Plasma lipids of normoglycemic non-obese diabetic (NOD) mice by positive-mode lipidomics

Blood plasma was taken from non-obese diabetic (NOD) mice, a strain in which autoimmune insulitis destroys pancreatic beta cells and leads spontaneously to type 1 diabetes. These animals were still normoglycemic at 36 weeks, judged by blood glucose after a 4-hour fast at sacrifice. Complex lipids were profiled by reversed-phase liquid chromatography with positive-mode electrospray time-of-flight mass spectrometry.

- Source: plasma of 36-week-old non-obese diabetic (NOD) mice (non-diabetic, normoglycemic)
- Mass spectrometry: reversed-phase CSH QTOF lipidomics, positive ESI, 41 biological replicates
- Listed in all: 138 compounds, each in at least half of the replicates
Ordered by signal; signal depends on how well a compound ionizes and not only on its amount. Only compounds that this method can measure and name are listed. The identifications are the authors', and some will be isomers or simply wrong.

rank	compound
1	PC 34:2
2	PC 36:2
3	PC 36:4
4	PC 38:6
5	PC 38:4
6	LPC 16:0
7	PC 18:1_16:0
8	TG 52:4
9	TG 52:3
10	PC 40:6
11	PC 36:3
12	LPC 18:0
13	TG 54:5
14	PC 38:5
15	LPC 18:2
16	TG 54:4
17	PC 40:7
18	TG 52:2
19	PC 36:5
20	TG 54:3
21	TG 54:6
22	TG 56:7
23	SM 18:1;O2/16:0
24	SM 18:1;O2/24:1
25	TG 56:8
26	TG 50:2
27	LPC 20:4
28	LPC 18:1
29	PC 16:0_16:0
30	CE 18:2
31	PC 35:2
32	CE 20:4
33	TG 58:10
34	TG 58:9
35	PC 34:3
36	CE 22:6
37	TG 52:5
38	TG 50:1
39	TG 50:3
40	PC 37:2
41	SM 40:1;O2
42	PC P-36:4
43	PC 37:4
44	SM 18:2;O2/24:1
45	LPC 22:6
46	TG 58:8
47	PC 38:2
48	PC P-36:5
49	PC 40:8
50	SM 34:1
51	LPC 20:5
52	SM 42:1;O2
53	PC 33:2
54	PC 32:1
55	PC 34:0
56	TG 56:6
57	Cholesterol
58	SM 18:1;O2/16:1
59	TG 54:2
60	PC P-38:6
61	PC 40:4
62	PC 39:6
63	TG 16:0_18:2_20:5
64	SM 41:1;O2
65	PC 35:3
66	TG 56:5
67	PC P-38:4
68	PC P-34:1
69	TG 53:4
70	PC 32:0
71	TG 52:1
72	SM 40:2;O2
73	TG 50:4
74	PC P-34:2
75	TG 56:3
76	TG 51:3
77	PC 35:1
78	SM 33:1;O2
79	PE 38:6
80	TG 56:4
81	SM 16:1;O2/20:0
82	TG 53:3
83	PC 33:1
84	CE 18:1
85	TG 51:4
86	SM 18:2;O2/23:0
87	SM 16:1;O2/20:1
88	PC 42:10
89	CAR 18:1
90	TG 48:0
91	LPC 20:3
92	LPC 16:1
93	PC 32:2
94	TG 51:2
95	PC P-36:3
96	TG 48:2
97	TG 53:5
98	TG 52:6
99	TG 48:1
100	CAR 16:0
101	CAR 18:2
102	PC 35:4
103	LPC 20:1
104	SM 38:1;O2
105	PC P-32:0
106	TG 58:4
107	PC 37:6
108	SM 34:0;O2
109	TG 58:6
110	TG 50:0
111	PC P-40:4
112	PC P-36:2
113	TG 49:2
114	TG 54:1
115	TG 56:2
116	LPC 20:2
117	PC P-40:8
118	PE P-40:6
119	LPC 15:0
120	TG 58:5
121	PC P-40:7
122	PE P-36:5
123	TG 49:1
124	TG 52:0
125	TG 54:8
126	SM 18:1;O2/18:0
127	SM 18:1;O2/14:0
128	PC 36:6
129	PC 34:4
130	PE P-38:5
131	DG 36:3
132	TG 56:1
133	TG 55:4
134	TG 46:0
135	CAR 18:0
136	TG 58:2
137	TG 58:3
138	TG 51:1

Phosphatidylcholines such as PC 34:2, PC 36:2 and PC 36:4 lead the list, followed by lysophosphatidylcholines and triglycerides, which fits the phospholipid-rich surface and triglyceride core of circulating lipoproteins. Free cholesterol and cholesteryl esters sit lower than their true plasma abundance because they ionize poorly in this mode.